U6 snRNA-associated Sm-like protein LSm8 (LSM8), Canis lupus [A0A5F4C7H2]

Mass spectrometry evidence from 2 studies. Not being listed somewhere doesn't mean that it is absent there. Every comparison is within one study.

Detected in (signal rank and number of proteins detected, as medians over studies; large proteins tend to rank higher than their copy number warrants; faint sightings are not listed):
• SI-6 cells (Canis lupus familiaris with Influenza A virus) | no. 850 of 1300 (1 study)
• MDCK cells (Canis lupus familiaris with Influenza A virus) | no. 910 of 1300 (1 study)
• mammary tumor | no. 1200 of 2000 (1 study)